Protein inventory of mature Douglas fir (Pseudotsuga menziesii) seeds (1 to 233 of 935)

Mature Douglas fir seeds were collected in late summer. A conifer seed consists mainly of the megagametophyte, a haploid storage tissue, surrounding the embryo, all within a seed coat. Total protein was analysed by label-free shotgun proteomics and matched to predicted Douglas fir gene models, whose names are homology-based.

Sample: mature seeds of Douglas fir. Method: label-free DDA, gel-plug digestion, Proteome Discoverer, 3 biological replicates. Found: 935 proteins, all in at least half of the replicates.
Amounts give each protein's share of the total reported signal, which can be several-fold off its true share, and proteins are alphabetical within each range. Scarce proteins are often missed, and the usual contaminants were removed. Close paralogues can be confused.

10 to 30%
PSME_00004940-RA – stromal 70 kDa heat shock-related protein, chloroplastic-like

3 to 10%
PSME_00010512-RA – vicilin-like antimicrobial peptides 2-2, partial
PSME_00026698-RA – vicilin-like antimicrobial peptides 2-2
PSME_00056089-RA – not_annotated
PSME_00056876-RA – not_annotated

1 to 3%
PSME_00007809-RA – double-stranded RNA-binding protein 8-like
PSME_00010514-RA – vicilin-like antimicrobial peptides 2-2, partial
PSME_00010657-RA – probable galactinol--sucrose galactosyltransferase 6
PSME_00021143-RA – citrin precursor
PSME_00026699-RA – vegetative cell wall protein gp1
PSME_00048172-RA – citrin precursor
PSME_00056530-RA – not_annotated

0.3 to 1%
PSME_00000537-RA – ruBisCO large subunit-binding protein subunit alpha isoform X1
PSME_00003827-RA – 3-ketoacyl-CoA thiolase 2, peroxisomal
PSME_00011261-RA – patellin-3-like
PSME_00016325-RA – citrin precursor
PSME_00019361-RA – oleosin 1
PSME_00021791-RA – ubiquitin fusion degradation protein 1 homolog
PSME_00024935-RA – citrin precursor
PSME_00033571-RA – glutamate--glyoxylate aminotransferase 1
PSME_00034116-RA – nodal modulator 3
PSME_00037551-RA – citrin precursor
PSME_00043347-RA – vicilin-like antimicrobial peptides 2-2
PSME_00052196-RA – not_annotated
PSME_00056914-RA – zinc finger CCCH domain-containing protein 14-like

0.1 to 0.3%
PSME_00003059-RA – uncharacterized histidine-rich protein DDB_G0274557-like
PSME_00005308-RA – histone deacetylase HDT2-like
PSME_00005366-RA – gamma carbonic anhydrase 1, mitochondrial
PSME_00005860-RA – eukaryotic peptide chain release factor GTP-binding subunit, putative
PSME_00005982-RA – peroxygenase 1
PSME_00007237-RA – embryonic protein DC-8
PSME_00007391-RA – gamma carbonic anhydrase-like 1, mitochondrial
PSME_00010812-RA – endoplasmin homolog
PSME_00012089-RA – phospholipase D alpha 1-like
PSME_00028642-RA – aspartate aminotransferase, cytoplasmic
PSME_00033803-RA – aquaporin TIP1-1-like
PSME_00037696-RA – Dihydrolipoamide acetyltransferase component of pyruvate dehydrogenase isoform 3
PSME_00038002-RA – UF642 l-GalL-responsive protein 1
PSME_00039652-RA – LOW QUALITY PROTEIN: transcription initiation factor IIF subunit alpha-like
PSME_00039826-RA – probable fructose-bisphosphate aldolase 3, chloroplastic
PSME_00040927-RA – CAMP-regulated phosphoprotein 19-related protein isoform 1
PSME_00043398-RA – glucose and ribitol dehydrogenase homolog 1 isoform X1
PSME_00052586-RA – probable aldo-keto reductase 1
PSME_00057094-RA – ribosomal L1 domain-containing protein 1 isoform X2

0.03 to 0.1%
ALDOA – Fructose-bisphosphate aldolase A
AMYS_HUMAN
PSME_00001090-RA – clathrin heavy chain 1-like
PSME_00002038-RA – protein disulfide-isomerase
PSME_00002058-RA – UTP--glucose-1-phosphate uridylyltransferase-like
PSME_00003477-RA – probable protein phosphatase 2C 76
PSME_00003544-RA – lipase-like PAD4
PSME_00003773-RA – malate synthase, glyoxysomal
PSME_00004341-RA – 11-beta-hydroxysteroid dehydrogenase 1B
PSME_00005711-RA – not_annotated
PSME_00005905-RA – serine carboxypeptidase-like protein
PSME_00007238-RA – embryonic protein DC-8-like
PSME_00007880-RA – phosphoribulokinase, chloroplastic
PSME_00008030-RA – 17.1 kDa class II heat shock protein-like
PSME_00009118-RA – embryonic protein DC-8 isoform X1
PSME_00009972-RA – glyceraldehyde-3-phosphate dehydrogenase, cytosolic
PSME_00010125-RA – phenylalanine ammonia-lyase-like
PSME_00010516-RA – vicilin-like antimicrobial peptides 2-2, partial
PSME_00012250-RA – 1-Cys peroxiredoxin PER1
PSME_00012705-RA – 18.1 kDa class I heat shock protein-like
PSME_00013040-RA – ATP synthase subunit beta, mitochondrial
PSME_00015181-RA – glutamate synthase 1
PSME_00015353-RA
PSME_00018460-RA – Plant basic secretory protein (BSP) family protein
PSME_00023147-RA – beta-D-xylosidase 1-like
PSME_00023454-RA – LRX1, putative
PSME_00027244-RA – small heat shock protein, chloroplastic
PSME_00031056-RA – peroxidase 12-like
PSME_00031614-RA – heat shock 70 kDa protein, mitochondrial-like
PSME_00035279-RA – bifunctional L-3-cyanoalanine synthase/cysteine synthase 2, mitochondrial isoform X1
PSME_00035462-RA – probable ATP synthase 24 kDa subunit, mitochondrial
PSME_00037095-RA – mitochondrial outer membrane protein porin 5
PSME_00039876-RA – early nodulin-like protein 2
PSME_00040849-RA – ATP synthase F1 subunit 1 (mitochondrion)
PSME_00044050-RA – peptidyl-prolyl cis-trans isomerase
PSME_00044294-RA – 60S acidic ribosomal protein P0-like
PSME_00045546-RA – fad oxidoreductase, putative
PSME_00046026-RA – laccase-7-like
PSME_00046623-RA – 12-oxophytodienoate reductase 7
PSME_00049260-RA – low-temperature-induced 65 kDa protein-like
PSME_00049328-RA – peroxidase 4-like
PSME_00050657-RA – 2-oxoacid-dependent dioxygenase
PSME_00052197-RA – not_annotated
PSME_00052688-RA – embryonic protein DC-8-like isoform X1
PSME_00055637-RA – heat shock protein, putative
PSME_00057090-RA – fasciclin-like arabinogalactan protein 8

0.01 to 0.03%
PSME_00000058-RA – chaperonin 60 subunit beta 2, chloroplastic isoform X2
PSME_00000090-RA – 40S ribosomal protein S4-3
PSME_00000091-RA – dihydrolipoyl dehydrogenase, mitochondrial-like
PSME_00000125-RA – monocopper oxidase-like protein SKU5
PSME_00000339-RA – 60S ribosomal protein L11-1-like
PSME_00000376-RA – probable histone H2B.1-like
PSME_00000452-RA – alcohol dehydrogenase class-3
PSME_00000556-RA – aldehyde dehydrogenase family protein
PSME_00000620-RA – probable aldehyde dehydrogenase
PSME_00001027-RA – coiled-coil domain-containing protein 25
PSME_00001044-RA – topless-related protein 1 isoform X1
PSME_00001282-RA – ZCN9 protein
PSME_00001652-RA – NADH dehydrogenase
PSME_00002055-RA – pyruvate dehydrogenase E1 component subunit beta-2, mitochondrial
PSME_00002216-RA – formin-like protein 5
PSME_00002484-RA – pyrophosphate-dependent phosphofructokinase alpha subunit family protein
PSME_00002671-RA – 60S ribosomal protein L23a-like
PSME_00003062-RA – vicilin-like antimicrobial peptides 2-2
PSME_00003123-RA – glucose and ribitol dehydrogenase homolog 1-like precursor
PSME_00003753-RA – 60S ribosomal protein L37a-like isoform X1
PSME_00003878-RA – sucrose synthase 3-like
PSME_00004229-RA – ferredoxin-dependent glutamate synthase 1, chloroplastic/mitochondrial-like
PSME_00004308-RA – poly
PSME_00004342-RA – 11-beta-hydroxysteroid dehydrogenase 1B
PSME_00004352-RA
PSME_00004437-RA – aminopeptidase M1
PSME_00004883-RA – carbonic anhydrase 2-like
PSME_00005544-RA – TCP-1/cpn60 chaperonin family protein
PSME_00005557-RA – cucumber peeling cupredoxin
PSME_00006308-RA – nuclear cap-binding protein subunit 1
PSME_00006535-RA
PSME_00006788-RA – expansin-A8-like
PSME_00007202-RA – protein BONZAI 3
PSME_00007486-RA – eukaryotic translation initiation factor 3 subunit I
PSME_00007511-RA – GDSL esterase/lipase At4g01130-like
PSME_00007653-RA – 40S ribosomal protein S19-3
PSME_00007666-RA – 40S ribosomal protein S20-2-like
PSME_00007668-RA – S-formylglutathione hydrolase
PSME_00007702-RA – 60S ribosomal protein L28-2-like
PSME_00007962-RA – glycerate dehydrogenase isoform X2
PSME_00008017-RA – poly(rC)-binding protein 1 isoform X1
PSME_00008710-RA – chaperonin CPN60-like 2, mitochondrial-like
PSME_00008890-RA – asparagine synthetase
PSME_00009870-RA – aspartate aminotransferase, chloroplastic
PSME_00010183-RA – Triosephosphate isomerase isoform 1
PSME_00010184-RA – triosphosphate isomerase-like protein
PSME_00010295-RA – catalase isozyme 2-like
PSME_00010903-RA – luminal-binding protein
PSME_00011378-RA – subtilisin-like protease isoform X1
PSME_00011481-RA – late embryogenesis abundant protein Lea14-A
PSME_00011509-RA – probable pyridoxal biosynthesis protein PDX1
PSME_00011955-RA – enolase 2
PSME_00013095-RA – 2-oxoglutarate dehydrogenase, mitochondrial
PSME_00013238-RA – phosphoglucomutase, cytoplasmic 2
PSME_00013276-RA – Glutathione synthetase 2 isoform 1
PSME_00013809-RA – 4-coumarate--CoA ligase-like 5
PSME_00013827-RA – naringenin,2-oxoglutarate 3-dioxygenase isoform X2
PSME_00013895-RA – translation factor GUF1 homolog, mitochondrial
PSME_00015628-RA – 60S ribosomal protein L27-3
PSME_00015897-RA – 60S ribosomal protein L23
PSME_00016267-RA – 18 kDa seed maturation protein
PSME_00016703-RA – ran-binding protein 1 homolog b
PSME_00016707-RA – ubiquitin-activating enzyme E1 2
PSME_00017098-RA – nucleoside diphosphate kinase 1
PSME_00017330-RA – pyruvate, phosphate dikinase, chloroplastic
PSME_00019330-RA – reticulon-like protein B1
PSME_00019437-RA – pyruvate kinase, cytosolic isozyme-like
PSME_00019474-RA – protein WEAK CHLOROPLAST MOVEMENT UNDER BLUE LIGHT 1-like
PSME_00019500-RA – aspartic proteinase A1-like
PSME_00020743-RA – 3-phosphoshikimate 1-carboxyvinyltransferase 2
PSME_00021142-RA – citrin precursor
PSME_00021751-RA – putative methyltransferase DDB_G0268948
PSME_00022177-RA – 4-coumarate--CoA ligase 2 isoform X1
PSME_00022272-RA – 3-ketoacyl-acyl carrier protein synthase I isoform 1
PSME_00022365-RA – dehydroascorbate reductase family protein
PSME_00022650-RA – 26S protease regulatory subunit 6B homolog
PSME_00024955-RA – BURP domain protein precursor
PSME_00025168-RA – upstream activation factor subunit UAF30-like
PSME_00025431-RA – probable LRR receptor-like serine/threonine-protein kinase At1g56130
PSME_00025508-RA – 40S ribosomal protein S10
PSME_00025588-RA – citrin precursor
PSME_00025791-RA – triosephosphate isomerase, chloroplastic
PSME_00025838-RA – proliferating cell nuclear antigen
PSME_00026301-RA – leucine-rich repeat extensin-like protein 4
PSME_00026766-RA – RNA demethylase ALKBH5-like
PSME_00026856-RA – prostaglandin E synthase 2
PSME_00027427-RA – protein MATERNALLY EXPRESSED GENE 5-like
PSME_00028051-RA – outer envelope pore protein 16-2, chloroplastic-like isoform X2
PSME_00028352-RA – seed biotin-containing protein SBP65
PSME_00029135-RA – probable linoleate 9S-lipoxygenase 5-like
PSME_00030425-RA – Protein disulfide-isomerase
PSME_00030692-RA – basic leucine zipper and W2 domain-containing protein 2-like
PSME_00030732-RA – 60S ribosomal protein L5
PSME_00030801-RA – glycine-rich RNA-binding protein GRP1A-like
PSME_00032099-RA – catalase isozyme 1-like
PSME_00032683-RA – CO(2)-response secreted protease-like
PSME_00033191-RA – acetyl-coenzyme A carboxylase carboxyl transferase subunit alpha, chloroplastic
PSME_00033888-RA – TIM-barrel signal transduction protein isoform 2
PSME_00034312-RA – putative phosphatidylglycerol/phosphatidylinositol transfer protein DDB_G0282179
PSME_00034333-RA – leucine aminopeptidase 1-like
PSME_00035217-RA – cell division cycle protein 48 homolog
PSME_00035361-RA – late embryogenesis abundant protein EMB564-like
PSME_00036887-RA – ATP synthase CF1 beta chain (chloroplast)
PSME_00037307-RA – ornithine aminotransferase, mitochondrial-like
PSME_00037309-RA – 40S ribosomal protein S5
PSME_00037641-RA – expansin-A4
PSME_00037764-RA – peptidyl-prolyl cis-trans isomerase
PSME_00039689-RA – malate dehydrogenase
PSME_00040089-RA – neutral alpha-glucosidase C-like
PSME_00041230-RA – beta-xylosidase/alpha-L-arabinofuranosidase 2
PSME_00042136-RA – proteasome subunit beta type-4-like
PSME_00042167-RA – transketolase, chloroplastic
PSME_00043108-RA – eukaryotic translation elongation factor, putative
PSME_00043603-RA – lipoxygenase homology domain-containing protein 1-like
PSME_00043776-RA – heme-binding protein 2
PSME_00043969-RA – pectinesterase-like
PSME_00044236-RA – 11-beta-hydroxysteroid dehydrogenase-like 5
PSME_00044328-RA – 14-3-3-like protein
PSME_00044756-RA – cysteine proteinase inhibitor 12-like
PSME_00045055-RA – putative 4-hydroxy-4-methyl-2-oxoglutarate aldolase 3
PSME_00046007-RA – alpha-1,4-glucan-protein synthase
PSME_00048317-RA – 1-Cys peroxiredoxin PER1
PSME_00049840-RA – heat shock protein 90-2-like
PSME_00050468-RA – germin-like protein 12-2
PSME_00053040-RA – 60S ribosomal L12-like protein
PSME_00053438-RA – threonine synthase, chloroplastic-like
PSME_00053828-RA – histone H1-like
PSME_00055207-RA – heat shock cognate 70 kDa protein 2-like
PSME_00055339-RA – probable glutathione S-transferase
PSME_00056527-RA – enolase

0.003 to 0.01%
PSME_00000001-RA – Superoxide dismutase
PSME_00000513-RA – protein DJ-1 homolog D-like isoform X2
PSME_00001340-RA – succinate dehydrogenase
PSME_00002345-RA – aspartate aminotransferase, mitochondrial
PSME_00006384-RA – AMP dependent CoA ligase, putative
PSME_00013867-RA – nucleosome assembly protein family
PSME_00017936-RA – dihydrolipoyllysine-residue acetyltransferase component 2 of pyruvate dehydrogenase complex, mitochondrial-like isoform X2
PSME_00032340-RA – WEB family protein At5g55860
PSME_00034257-RA – UDP-glycosyltransferase 86A1-like
PSME_00037997-RA – Multiprotein bridging factor 1B
PSME_00049805-RA
PSME_00050044-RA – thioredoxin H4-1
PSME_00054687-RA – guanine nucleotide-binding protein subunit beta-like protein

Vicilin-like and legumin-type (annotated as citrin precursor) storage globulins are prominent, together with oleosin 1, 1-Cys peroxiredoxin and the late-embryogenesis protein DC-8, typical of a dry seed. A stromal HSP70-like protein leads the list, and several highly ranked entries are unannotated gene models, so the identity of the most abundant proteins rests on predicted annotations.